# Rhodotorula toruloides GTP cyclohydrolase 1 (RHTO_06809)

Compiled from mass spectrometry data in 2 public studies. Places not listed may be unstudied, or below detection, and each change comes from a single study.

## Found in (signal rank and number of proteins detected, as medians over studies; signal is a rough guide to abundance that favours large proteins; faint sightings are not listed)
- cultured cells	rank 1200 of 3000 (2 studies, 1000 to 1300)

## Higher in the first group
- Rhodotorula toruloides cells grown on xylose in batch bioreactors; adapted strain with 20 mmol/L H2O2 (171 h) vs parental strain without H2O2 (168 h), both in late stationary phase: 1.6-fold (n=3)

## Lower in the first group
- Rhodotorula toruloides CBS 14 cells grown in batch bioreactor cultures under nitrogen limitation; xylose vs glucose as sole carbon source: 1.9-fold (n=3)